Title: oxsr1b, Serine/threonine-protein kinase OSR1, Danio rerio

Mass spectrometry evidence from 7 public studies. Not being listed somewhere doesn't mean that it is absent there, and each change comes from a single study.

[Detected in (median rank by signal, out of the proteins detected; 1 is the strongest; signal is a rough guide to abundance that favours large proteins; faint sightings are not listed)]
• embryo; rank 1000 of 2700 (2 studies, 390 to 1700)
• eye; rank 1100 of 2700 (1 study)
• ventricle; rank 2100 of 5000 (1 study)
• PAC2 cells; rank 2400 of 6400 (1 study)
• atrium; rank 2200 of 5300 (1 study)
• sperm; rank 2200 of 4700 (1 study)
• larval trunk; rank 2600 of 5700 (1 study)

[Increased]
• day 28 (late stationary phase) vs day 4 (early exponential phase), in zebrafish PAC2 embryonic cell line cultured cells: 1.7-fold (n=3)